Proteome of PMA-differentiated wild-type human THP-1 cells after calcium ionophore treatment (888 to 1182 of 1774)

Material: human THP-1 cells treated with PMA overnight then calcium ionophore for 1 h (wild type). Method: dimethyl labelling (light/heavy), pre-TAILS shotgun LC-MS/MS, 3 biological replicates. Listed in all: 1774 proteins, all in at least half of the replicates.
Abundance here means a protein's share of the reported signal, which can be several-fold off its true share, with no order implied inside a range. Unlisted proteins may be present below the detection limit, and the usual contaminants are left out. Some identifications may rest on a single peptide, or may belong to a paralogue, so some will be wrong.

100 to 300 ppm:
Aminoacyl tRNA synthase complex-interacting multifunctional protein 2 (AIMP2); V-type proton ATPase subunit E 1 (ATP6V1E1); E3 ubiquitin-protein ligase CBL (CBL); Coiled-coil domain-containing protein 27 (CCDC27); Protein diaphanous homolog 1 (DIAPH1); Developmentally-regulated GTP-binding protein 1 (DRG1); Eukaryotic translation initiation factor 3 subunit F (EIF3F); Eukaryotic translation initiation factor 3 subunit H (EIF3H); Rab GDP dissociation inhibitor alpha (GDI1); Glyoxylate reductase/hydroxypyruvate reductase (GRHPR); Transcription initiation factor IIB (GTF2B); Retinal guanylyl cyclase 1 (GUCY2D); Glycogenin-1 (GYG1); Isoleucine--tRNA ligase, mitochondrial (IARS2); Unconventional myosin-Ig (MYO1G); Unconventional myosin-VI (MYO6); RNA cytidine acetyltransferase (NAT10); NADH dehydrogenase [ubiquinone] flavoprotein 3, mitochondrial (NDUFV3); Sister chromatid cohesion protein PDS5 homolog A (PDS5A); Mitochondrial-processing peptidase subunit alpha (PMPCA); Ran GTPase-activating protein 1 (RANGAP1); Splicing factor 3A subunit 1 (SF3A1); Sorbitol dehydrogenase (SORD); Tapasin (TAPBP); Thiol S-methyltransferase TMT1B (TMT1B); Tubulin beta-8 chain (TUBB8); Proto-oncogene vav (VAV1).

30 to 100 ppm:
ATP-binding cassette sub-family D member 3 (ABCD3); 3-ketoacyl-CoA thiolase, peroxisomal (ACAA1); Cytosolic acyl coenzyme A thioester hydrolase (ACOT7); Low molecular weight phosphotyrosine protein phosphatase (ACP1); Long-chain-fatty-acid--CoA ligase 4 (ACSL4); Aminoacylase-1 (ACY1); ADP-dependent glucokinase (ADPGK); Adenylosuccinate synthetase isozyme 2 (ADSS2); Mitochondrial inner membrane m-AAA protease component AFG3L2 (AFG3L2); Protein ELYS (AHCTF1); Neuroblast differentiation-associated protein AHNAK (AHNAK).
AH receptor-interacting protein (AIP); Acidic leucine-rich nuclear phosphoprotein 32 family member B (ANP32B); AP-3 complex subunit delta-1 (AP3D1); Apolipoprotein B receptor (APOBR); Coatomer subunit delta (ARCN1); ADP-ribosylation factor 4 (ARF4); Arginine and glutamate-rich protein 1 (ARGLU1); Rho GTPase-activating protein 17 (ARHGAP17); Rho GTPase-activating protein 30 (ARHGAP30); ADP-ribosylation factor-like protein 6-interacting protein 4 (ARL6IP4); Beta-arrestin-1 (ARRB1).
Ubiquitin-like-conjugating enzyme ATG3 (ATG3); Atlastin-3 (ATL3); ATPase phospholipid transporting 11A (ATP11A); Lipid droplet-regulating VLDL assembly factor AUP1 (AUP1); BAG family molecular chaperone regulator 3 (BAG3); Bridging integrator 2 (BIN2); Ribosome biogenesis protein BOP1 (BOP1); 3'(2'),5'-bisphosphate nucleotidase 1 (BPNT1); Uncharacterized protein C1orf50 (C1orf50); Calcium/calmodulin-dependent protein kinase type 1 (CAMK1); Calmodulin-regulated spectrin-associated protein 1 (CAMSAP1).
F-actin-capping protein subunit alpha-2 (CAPZA2); Cysteine--tRNA ligase, cytoplasmic (CARS1); Calpastatin (CAST); Core-binding factor subunit beta (CBFB); Chromobox protein homolog 3 (CBX3); Coiled-coil domain-containing protein 124 (CCDC124); Cadherin-24 (CDH24); Mitochondrial intermembrane space import and assembly protein 40 (CHCHD4); Chitinase domain-containing protein 1 (CHID1); Charged multivesicular body protein 4b (CHMP4B); Cytoskeleton-associated protein 4 (CKAP4).
C-type lectin domain containing 17A (CLEC17A); Cytochrome c oxidase assembly factor 6 homolog (COA6); Collagen alpha-2(IX) chain (COL9A2); Cytochrome c oxidase subunit 5A, mitochondrial (COX5A); Copine-3 (CPNE3/CPNE5/CPNE2/…); Carnitine O-palmitoyltransferase 2, mitochondrial (CPT2); Protein disulfide isomerase CRELD2 (CRELD2); Casein kinase II subunit beta (CSNK2B); C-terminal-binding protein 1 (CTBP1/CTBP2); Transcriptional repressor CTCF (CTCF); Lysosomal protective protein (CTSA).
Cullin-3 (CUL3); Cytoplasmic FMR1-interacting protein 1 (CYFIP1/CYFIP2); Dynactin subunit 2 (DCTN2); dCTP pyrophosphatase 1 (DCTPP1); Dolichyl-diphosphooligosaccharide--protein glycosyltransferase 48 kDa subunit (DDOST); ATP-dependent RNA helicase DDX1 (DDX1); ATP-dependent RNA helicase DDX18 (DDX18); Density-regulated protein (DENR); Diacylglycerol O-acyltransferase 1 (DGAT1); DnaJ homolog subfamily A member 1 (DNAJA1); DnaJ homolog subfamily B member 1 (DNAJB1).
DnaJ homolog subfamily C member 7 (DNAJC7); DnaJ homolog subfamily C member 9 (DNAJC9); DNA (cytosine-5)-methyltransferase 1 (DNMT1); Docking protein 2 (DOK2); Zinc finger protein ubi-d4 (DPF2); Dolichol-phosphate mannosyltransferase subunit 1 (DPM1); Egl nine homolog 1 (EGLN1); EH domain-containing protein 1 (EHD1); EH domain-containing protein 4 (EHD4/EHD3); Etoposide-induced protein 2.4 homolog (EI24); Eukaryotic translation initiation factor 2A (EIF2A).
Eukaryotic translation initiation factor 3 subunit M (EIF3M); Eukaryotic translation initiation factor 4 gamma 3 (EIF4G3); Band 4.1-like protein 2 (EPB41L2); Endoplasmic reticulum aminopeptidase 1 (ERAP1); Endoplasmic reticulum-Golgi intermediate compartment protein 3 (ERGIC3); FAS-associated factor 1 (FAF1); Protein FAM107B (FAM107B); Ubiquitin-like FUBI-ribosomal protein eS30 fusion protein (FAU); F-box/WD repeat-containing protein 10 (FBXW10); Fibroblast growth factor 14 (FGF14); FH1/FH2 domain-containing protein 1 (FHOD1).
Mitochondrial fission 1 protein (FIS1); Peptidyl-prolyl cis-trans isomerase FKBP4 (FKBP4); Peptidyl-prolyl cis-trans isomerase FKBP5 (FKBP5); Filamin-B (FLNB); Formin-like protein 1 (FMNL1/FMNL3); Far upstream element-binding protein 3 (FUBP3); Cytokine-like nuclear factor N-PAC (GLYR1); Guanine nucleotide-binding protein G(i) subunit alpha-2 (GNAI2); Vesicle transport protein GOT1B (GOLT1B); EKC/KEOPS complex subunit GON7 (GON7); Phospholipid hydroperoxide glutathione peroxidase GPX4 (GPX4).
Glutathione reductase, mitochondrial (GSR); Glutathione S-transferase Mu 3 (GSTM3); Haloacid dehalogenase-like hydrolase domain-containing protein 2 (HDHD2); Adenosine 5'-monophosphoramidase HINT2 (HINT2); High mobility group nucleosome-binding domain-containing protein 3 (HMGN3); Heme oxygenase 2 (HMOX2); Heterogeneous nuclear ribonucleoprotein H2 (HNRNPH2); Interleukin-1 beta (IL1B); Inverted formin-2 (INF2); Interferon regulatory factor 2-binding protein 2 (IRF2BP2/IRF2BPL); Insulin receptor substrate 2 (IRS2).
IST1 homolog (IST1); Integrin beta-1 (ITGB1); Jupiter microtubule associated homolog 1 (JPT1); BTB/POZ domain-containing protein KCTD12 (KCTD12); Lysine-specific demethylase 3B (KDM3B); Kinesin-like protein KIF1B (KIF1B); Kinesin-like protein KIF7 (KIF7); Killer cell immunoglobulin-like receptor 2DS1 (KIR2DS1); Kinesin light chain 1 (KLC1); GTPase KRas (KRAS/HRAS/NRAS); KRR1 small subunit processome component homolog (KRR1).
Endoribonuclease LACTB2 (LACTB2); Lysosome-associated membrane glycoprotein 2 (LAMP2); La-related protein 1 (LARP1/LARP1B); Linker for activation of T-cells family member 2 (LAT2); Leukocyte immunoglobulin-like receptor subfamily B member 4 (LILRB4); Alpha-2-macroglobulin receptor-associated protein (LRPAP1); U6 snRNA-associated Sm-like protein LSm1 (LSM1); Protein LSM12 (LSM12); Cell growth-regulating nucleolar protein (LYAR); Acyl-protein thioesterase 2 (LYPLA2); Microtubule-associated protein 1S (MAP1S).
Microtubule-associated protein RP/EB family member 1 (MAPRE1); Membrane-bound acylglycerophosphatidylinositol O-acyltransferase MBOAT7 (MBOAT7); LRP chaperone MESD (MESD); Helicase MOV-10 (MOV10); Large ribosomal subunit protein uL24m (MRPL24); Large ribosomal subunit protein mL62 (MRPL58); Myocardin-related transcription factor A (MRTFA); Cytochrome c oxidase subunit 1 (MT-CO1); Bifunctional methylenetetrahydrofolate dehydrogenase/cyclohydrolase, mitochondrial (MTHFD2); Exosome RNA helicase MTR4 (MTREX); Myb-binding protein 1A (MYBBP1A).
Rab effector MyRIP (MYRIP); Condensin complex subunit 1 (NCAPD2); NADH dehydrogenase [ubiquinone] 1 alpha subcomplex subunit 5 (NDUFA5); NADH dehydrogenase [ubiquinone] 1 beta subcomplex subunit 1 (NDUFB1); NADH dehydrogenase [ubiquinone] 1 beta subcomplex subunit 10 (NDUFB10); NADH dehydrogenase [ubiquinone] 1 beta subcomplex subunit 8, mitochondrial (NDUFB8); NADH-ubiquinone oxidoreductase 75 kDa subunit, mitochondrial (NDUFS1); NADH dehydrogenase [ubiquinone] iron-sulfur protein 3, mitochondrial (NDUFS3); NADH dehydrogenase [ubiquinone] flavoprotein 1, mitochondrial (NDUFV1); NADH dehydrogenase [ubiquinone] flavoprotein 2, mitochondrial (NDUFV2); Protein Niban 2 (NIBAN2).
MKI67 FHA domain-interacting nucleolar phosphoprotein (NIFK); Protein NipSnap homolog 2 (NIPSNAP2); Neurolysin, mitochondrial (NLN); NAD(P) transhydrogenase, mitochondrial (NNT); Nardilysin (NRDC); Nuclear pore complex protein Nup155 (NUP155); Nuclear pore glycoprotein p62 (NUP62); Nuclear pore complex protein Nup93 (NUP93); Nuclear RNA export factor 1 (NXF1); UDP-N-acetylglucosamine--peptide N-acetylglucosaminyltransferase 110 kDa subunit (OGT); Succinyl-CoA:3-ketoacid coenzyme A transferase 2, mitochondrial (OXCT2).
Protein PAXX (PAXX); Protein PBDC1 (PBDC1); Phosphoenolpyruvate carboxykinase [GTP], mitochondrial (PCK2); PEST proteolytic signal-containing nuclear protein (PCNP); Choline-phosphate cytidylyltransferase A (PCYT1A); PDZ and LIM domain protein 4 (PDLIM4); PDZ and LIM domain protein 7 (PDLIM7); Astrocytic phosphoprotein PEA-15 (PEA15); Platelet endothelial cell adhesion molecule (PECAM1); Phosphatidylinositol transfer protein beta isoform (PITPNB); 5'-3' exonuclease PLD3 (PLD3).
Pleiotropic regulator 1 (PLRG1); DNA polymerase epsilon subunit 3 (POLE3); DNA-directed RNA polymerases I, II, and III subunit RPABC3 (POLR2H); POTE ankyrin domain family member I (POTEI/POTEF/POTEJ/…); Phosphopantothenate--cysteine ligase (PPCS); Protein phosphatase 1 regulatory subunit 7 (PPP1R7); Serine/threonine-protein phosphatase 2A catalytic subunit alpha isoform (PPP2CA/PPP2CB); Serine/threonine-protein phosphatase 5 (PPP5C); Serine/threonine-protein phosphatase 6 catalytic subunit (PPP6C); cAMP-dependent protein kinase type II-alpha regulatory subunit (PRKAR2A); Protein kinase C delta type (PRKCD).
Protein arginine N-methyltransferase 1 (PRMT1); PC4 and SFRS1-interacting protein (PSIP1); Proteasome subunit beta type-9 (PSMB9); 26S proteasome regulatory subunit 7 (PSMC2); Protein-tyrosine kinase 2-beta (PTK2B); Tyrosine-protein phosphatase non-receptor type 7 (PTPN7); Transcriptional activator protein Pur-alpha (PURA); Ras-related C3 botulinum toxin substrate 1 (RAC1/RAC3); Double-strand-break repair protein rad21 homolog (RAD21); RNA-binding protein Raly (RALY); Rabenosyn-5 (RBSN).
Regulator of chromosome condensation (RCC1); Reticulocalbin-2 (RCN2); CapZ-interacting protein (RCSD1); Replication factor C subunit 5 (RFC5); 2-iminobutanoate/2-iminopropanoate deaminase (RIDA); Ribonuclease H2 subunit C (RNASEH2C); Ribulose-phosphate 3-epimerase (RPE/RPEL1); Large ribosomal subunit protein eL30 (RPL30); Large ribosomal subunit protein eL34 (RPL34); Small ribosomal subunit protein eS12 (RPS12); Ribosomal protein S16 (RPS16).
Small ribosomal subunit protein uS2 (RPSA); Ribosomal L1 domain-containing protein 1 (RSL1D1); SUMO-activating enzyme subunit 1 (SAE1); Small COPII coat GTPase SAR1A (SAR1A/SAR1B); U4/U6.U5 tri-snRNP-associated protein 1 (SART1); Stromal cell-derived factor 2-like protein 1 (SDF2L1); Vesicle-trafficking protein SEC22b (SEC22B); Protein transport protein Sec23B (SEC23B); Protein transport protein Sec31A (SEC31A); SH3 domain-binding protein 1 (SH3BP1); Solute carrier family 12 member 2 (SLC12A2).
Neutral amino acid transporter B(0) (SLC1A5); Mitochondrial 2-oxoglutarate/malate carrier protein (SLC25A11); SWI/SNF-related matrix-associated actin-dependent regulator of chromatin subfamily B member 1 (SMARCB1); SRY-box transcription factor 13 (SOX13); C-Jun-amino-terminal kinase-interacting protein 4 (SPAG9); Msx2-interacting protein (SPEN); Spectrin beta chain, non-erythrocytic 1 (SPTBN1); Serine palmitoyltransferase 1 (SPTLC1); Sequestosome-1 (SQSTM1); Spermidine synthase (SRM); Signal recognition particle 14 kDa protein (SRP14).
Signal recognition particle subunit SRP54 (SRP54); Translocon-associated protein subunit delta (SSR4); Putative protein FAM10A5 (ST13P5/ST13); Signal transducer and activator of transcription 3 (STAT3); Stomatin-like protein 2, mitochondrial (STOML2); Succinate--CoA ligase [GDP-forming] subunit beta, mitochondrial (SUCLG2); Sulfotransferase 1A1 (SULT1A1/SULT1A2/SULT1A4/…); Tyrosine-protein kinase SYK (SYK); Symplekin (SYMPK); Deoxyribonuclease TATDN1 (TATDN1); Transcription elongation factor A protein-like 3 (TCEAL3/TCEAL5/TCEAL6).
Telomeric repeat-binding factor 2-interacting protein 1 (TERF2IP); Thimet oligopeptidase (THOP1); Mitochondrial import inner membrane translocase subunit TIM50 (TIMM50); Triokinase/FMN cyclase (TKFC); Putative divalent cation/proton antiporter TMEM165 (TMEM165); Protein disulfide-isomerase TMX3 (TMX3); Mitochondrial import receptor subunit TOM70 (TOMM70); DNA topoisomerase 2-beta (TOP2B); Tubulin alpha-1C chain (TUBA1C/TUBA4B); Tubulin alpha-4A chain (TUBA4A); Splicing factor U2AF 35 kDa subunit (U2AF1).
U2 snRNP-associated SURP motif-containing protein (U2SURP); Ubiquitin-associated protein 2-like (UBAP2L); Ubiquitin-conjugating enzyme E2 K (UBE2K); Uridine phosphorylase 1 (UPP1); Cytochrome b-c1 complex subunit 2, mitochondrial (UQCRC2); General vesicular transport factor p115 (USO1); Ubiquitin carboxyl-terminal hydrolase 14 (USP14); Ubiquitin carboxyl-terminal hydrolase 15 (USP15); Vesicle-associated membrane protein-associated protein A (VAPA); Vesicle-associated membrane protein-associated protein B/C (VAPB); Prefoldin subunit 3 (VBP1).
Xaa-Pro aminopeptidase 1 (XPNPEP1); Transcriptional repressor protein YY1 (YY1/ZFP42/YY2); Zinc finger CCCH domain-containing protein 4 (ZC3H4); Zinc finger protein ZPR1 (ZPR1).